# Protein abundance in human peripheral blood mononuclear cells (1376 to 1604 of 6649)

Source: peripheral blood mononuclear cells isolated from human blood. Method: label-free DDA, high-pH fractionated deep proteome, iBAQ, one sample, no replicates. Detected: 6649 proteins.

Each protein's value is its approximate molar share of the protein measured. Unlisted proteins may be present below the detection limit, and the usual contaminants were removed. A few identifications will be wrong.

1376. IGKV2-28/IGKV2D-28/IGKV2D-40/… [A0A075B6P5] | 78 ppm
1377. NUP62 [P37198] | 78 ppm
1378. CD59 [P13987] | 78 ppm
1379. HNRNPUL1 [Q9BUJ2] | 78 ppm
1380. DNPEP [Q9ULA0] | 78 ppm
1381. PPP1R7 [Q15435] | 78 ppm
1382. C3 [P01024] | 78 ppm
1383. SLIRP [Q9GZT3] | 78 ppm
1384. LCN2 [P80188] | 78 ppm
1385. CD3G [P09693] | 78 ppm
1386. GIMAP1 [Q8WWP7] | 77 ppm
1387. ALDH16A1 [Q8IZ83] | 77 ppm
1388. DAZAP1 [Q96EP5] | 77 ppm
1389. SH2D1A [O60880] | 77 ppm
1390. UBASH3B [Q8TF42] | 77 ppm
1391. DIABLO [Q9NR28] | 77 ppm
1392. NDUFB11 [Q9NX14] | 77 ppm
1393. CA13 [Q8N1Q1] | 77 ppm
1394. GMPPA [Q96IJ6] | 77 ppm
1395. NDUFV1 [P49821] | 77 ppm
1396. HAGH [Q16775] | 77 ppm
1397. TARS1 [P26639] | 76 ppm
1398. NUMA1 [Q14980] | 76 ppm
1399. PADI4 [Q9UM07] | 76 ppm
1400. NMT1 [P30419] | 76 ppm
1401. PPP1R2/PPP1R2B [P41236] | 76 ppm
1402. VTI1B [Q9UEU0] | 76 ppm
1403. NAPRT [Q6XQN6] | 75 ppm
1404. METAP2 [P50579] | 75 ppm
1405. ANO6 [Q4KMQ2] | 75 ppm
1406. KCNAB2 [Q13303] | 75 ppm
1407. MYLK [Q15746] | 75 ppm
1408. IPO5 [O00410] | 75 ppm
1409. UBA6 [A0AVT1] | 75 ppm
1410. SNRPC [P09234] | 75 ppm
1411. DPP3 [Q9NY33] | 75 ppm
1412. PDIA5 [Q14554] | 75 ppm
1413. EBP [Q15125] | 75 ppm
1414. MAOB [P27338] | 75 ppm
1415. IMPDH1 [P20839] | 75 ppm
1416. MCTS1 [Q9ULC4] | 75 ppm
1417. ADSL [P30566] | 74 ppm
1418. ARHGEF1 [Q92888] | 74 ppm
1419. ABCE1 [P61221] | 74 ppm
1420. NDUFS6 [O75380] | 74 ppm
1421. TOM1L2 [Q6ZVM7] | 74 ppm
1422. PRKAR2B [P31323] | 74 ppm
1423. ACTL6A [O96019] | 74 ppm
1424. TAP2 [Q03519] | 74 ppm
1425. TESC [Q96BS2] | 74 ppm
1426. CDS2 [O95674] | 73 ppm
1427. TAOK3 [Q9H2K8] | 73 ppm
1428. ATP6V1F [Q16864] | 73 ppm
1429. QKI [Q96PU8] | 73 ppm
1430. SRSF11 [Q05519] | 73 ppm
1431. SMC1A [Q14683] | 73 ppm
1432. SCP2 [P22307] | 73 ppm
1433. UBE2L6 [O14933] | 73 ppm
1434. HLA-DQA1 [P01909] | 73 ppm
1435. CBR3 [O75828] | 73 ppm
1436. SNRPB/SNRPN [P14678] | 73 ppm
1437. EFTUD2 [Q15029] | 73 ppm
1438. SGTA [O43765] | 73 ppm
1439. GARS1 [P41250] | 73 ppm
1440. HSD17B12 [Q53GQ0] | 73 ppm
1441. PNN [Q9H307] | 73 ppm
1442. NRBP1 [Q9UHY1] | 72 ppm
1443. TOR4A [Q9NXH8] | 72 ppm
1444. SEPTIN11 [Q9NVA2] | 72 ppm
1445. YY1 [P25490] | 72 ppm
1446. NPLOC4 [Q8TAT6] | 72 ppm
1447. BROX [Q5VW32] | 72 ppm
1448. ARPP19 [P56211] | 72 ppm
1449. USP7 [Q93009] | 72 ppm
1450. APOD [P05090] | 72 ppm
1451. KNG1 [P01042] | 72 ppm
1452. UBQLN2 [Q9UHD9] | 72 ppm
1453. PAFAH1B3 [Q15102] | 72 ppm
1454. GZMM [P51124] | 71 ppm
1455. LONP1 [P36776] | 71 ppm
1456. DCTN6 [O00399] | 71 ppm
1457. RAB11FIP1 [Q6WKZ4] | 71 ppm
1458. ANXA3 [P12429] | 71 ppm
1459. GGCT [O75223] | 71 ppm
1460. GNG10/DNAJC25 [P50151] | 71 ppm
1461. GRK2 [P25098] | 71 ppm
1462. EIF3D [O15371] | 71 ppm
1463. FN3KRP [Q9HA64] | 71 ppm
1464. HDDC3 [Q8N4P3] | 71 ppm
1465. LBH [Q53QV2] | 71 ppm
1466. CASS4 [Q9NQ75] | 71 ppm
1467. ADSS2 [P30520] | 71 ppm
1468. SDF2L1 [Q9HCN8] | 70 ppm
1469. PITPNB [P48739] | 70 ppm
1470. CST3 [P01034] | 70 ppm
1471. DDRGK1 [Q96HY6] | 70 ppm
1472. DRAP1 [Q14919] | 70 ppm
1473. RO60 [P10155] | 70 ppm
1474. MAP2K1 [Q02750] | 70 ppm
1475. ESAM [Q96AP7] | 70 ppm
1476. NIT2 [Q9NQR4] | 70 ppm
1477. VKORC1L1 [Q8N0U8] | 70 ppm
1478. ACAA1 [P09110] | 70 ppm
1479. NDUFS2 [O75306] | 70 ppm
1480. PTPN11 [Q06124] | 70 ppm
1481. GALK1 [P51570] | 70 ppm
1482. SNX6 [Q9UNH7] | 70 ppm
1483. DNAJA2 [O60884] | 69 ppm
1484. AMPD2 [Q01433] | 69 ppm
1485. CLDN5 [O00501] | 69 ppm
1486. SPCS1 [Q9Y6A9] | 69 ppm
1487. SAE1 [Q9UBE0] | 69 ppm
1488. RPL21 [P46778] | 69 ppm
1489. PPP1R18 [Q6NYC8] | 69 ppm
1490. METAP1 [P53582] | 69 ppm
1491. SLC9A9 [Q8IVB4] | 69 ppm
1492. PEPD [P12955] | 69 ppm
1493. CTSA [P10619] | 69 ppm
1494. TMEM30A [Q9NV96] | 69 ppm
1495. RNPEP [Q9H4A4] | 69 ppm
1496. PICALM [Q13492] | 69 ppm
1497. XPO1 [O14980] | 69 ppm
1498. PPP1R9B [Q96SB3] | 69 ppm
1499. RP2 [O75695] | 69 ppm
1500. RAD23A [P54725] | 69 ppm
1501. ACYP1 [P07311] | 69 ppm
1502. KTN1 [Q86UP2] | 69 ppm
1503. HDHD2 [Q9H0R4] | 69 ppm
1504. NIPSNAP3A [Q9UFN0] | 68 ppm
1505. NDUFS4 [O43181] | 68 ppm
1506. DPY30 [Q9C005] | 68 ppm
1507. DOCK2 [Q92608] | 68 ppm
1508. STOML2 [Q9UJZ1] | 68 ppm
1509. EHD4 [Q9H223] | 68 ppm
1510. SRRT [Q9BXP5] | 68 ppm
1511. RSL1D1 [O76021] | 68 ppm
1512. UCHL5 [Q9Y5K5] | 68 ppm
1513. FAHD1 [Q6P587] | 67 ppm
1514. HIBADH [P31937] | 67 ppm
1515. GSPT1 [P15170] | 67 ppm
1516. DCXR [Q7Z4W1] | 67 ppm
1517. RER1 [O15258] | 67 ppm
1518. NIT1 [Q86X76] | 67 ppm
1519. LXN [Q9BS40] | 67 ppm
1520. VARS1 [P26640] | 67 ppm
1521. SEPHS1 [P49903] | 67 ppm
1522. ARHGAP6 [O43182] | 67 ppm
1523. TRIR [Q9BQ61] | 67 ppm
1524. EPS15 [P42566] | 67 ppm
1525. RAB35 [Q15286] | 67 ppm
1526. UBLCP1 [Q8WVY7] | 67 ppm
1527. ACADS [P16219] | 67 ppm
1528. MCEMP1 [Q8IX19] | 66 ppm
1529. SCRN1 [Q12765] | 66 ppm
1530. MAP2K3 [P46734] | 66 ppm
1531. EDF1 [O60869] | 66 ppm
1532. HDDC2 [Q7Z4H3] | 66 ppm
1533. TCEA1 [P23193] | 66 ppm
1534. ROCK1 [Q13464] | 66 ppm
1535. IGHG3 [P01860] | 66 ppm
1536. DDX6 [P26196] | 66 ppm
1537. EIF3E [P60228] | 66 ppm
1538. MFF [Q9GZY8] | 66 ppm
1539. KIAA0513 [O60268] | 66 ppm
1540. ZMPSTE24 [O75844] | 65 ppm
1541. PPM1F [P49593] | 65 ppm
1542. DLAT [P10515] | 65 ppm
1543. PPP1R8 [Q12972] | 65 ppm
1544. TERF2IP [Q9NYB0] | 65 ppm
1545. MAP4 [P27816] | 65 ppm
1546. TIPRL [O75663] | 65 ppm
1547. DYNC1H1 [Q14204] | 65 ppm
1548. NAA10 [P41227] | 65 ppm
1549. EIF5 [P55010] | 65 ppm
1550. LRRC25 [Q8N386] | 65 ppm
1551. RANGAP1 [P46060] | 65 ppm
1552. OCC1 [Q8TAD7] | 65 ppm
1553. AP2B1 [P63010] | 65 ppm
1554. TSG101 [Q99816] | 65 ppm
1555. DDX3X [O00571] | 64 ppm
1556. RPL24 [P83731] | 64 ppm
1557. EPS15L1 [Q9UBC2] | 64 ppm
1558. IGLL5/IGLC1 [B9A064] | 64 ppm
1559. PHF5A [Q7RTV0] | 64 ppm
1560. ARL3 [P36405] | 64 ppm
1561. CMC1 [Q7Z7K0] | 64 ppm
1562. TSC22D4 [Q9Y3Q8] | 64 ppm
1563. CD68 [P34810] | 64 ppm
1564. MYO18A [Q92614] | 64 ppm
1565. ITIH4 [Q14624] | 64 ppm
1566. ETF1 [P62495] | 64 ppm
1567. SELPLG [Q14242] | 64 ppm
1568. PHGDH [O43175] | 64 ppm
1569. LETM1 [O95202] | 64 ppm
1570. PACS1 [Q6VY07] | 64 ppm
1571. VPS28 [Q9UK41] | 64 ppm
1572. NDUFA9 [Q16795] | 63 ppm
1573. GON7 [Q9BXV9] | 63 ppm
1574. CLIC3 [O95833] | 63 ppm
1575. PITPNA [Q00169] | 63 ppm
1576. EIF4G2 [P78344] | 63 ppm
1577. MYH14 [Q7Z406] | 63 ppm
1578. EIF3M [Q7L2H7] | 63 ppm
1579. TMX3 [Q96JJ7] | 63 ppm
1580. BCLAF1 [Q9NYF8] | 63 ppm
1581. AIMP2 [Q13155] | 63 ppm
1582. VPS26B [Q4G0F5] | 63 ppm
1583. LHPP [Q9H008] | 62 ppm
1584. NIPSNAP1 [Q9BPW8] | 62 ppm
1585. NEK9 [Q8TD19] | 62 ppm
1586. RCC1 [P18754] | 62 ppm
1587. RHEB [Q15382] | 62 ppm
1588. TIMM9 [Q9Y5J7] | 62 ppm
1589. UBL5 [Q9BZL1] | 62 ppm
1590. AP2A1 [O95782] | 62 ppm
1591. DKC1 [O60832] | 62 ppm
1592. LPP [Q93052] | 62 ppm
1593. DDX39A [O00148] | 62 ppm
1594. GBP2 [P32456] | 61 ppm
1595. EIF4G1 [Q04637] | 61 ppm
1596. ACADSB [P45954] | 61 ppm
1597. ADK [P55263] | 61 ppm
1598. COPS4 [Q9BT78] | 61 ppm
1599. FGD3 [Q5JSP0] | 61 ppm
1600. PIK3R1 [P27986] | 61 ppm
1601. TRA2B [P62995] | 61 ppm
1602. GOT1 [P17174] | 61 ppm
1603. SEC31A [O94979] | 61 ppm
1604. SVIP [Q8NHG7] | 61 ppm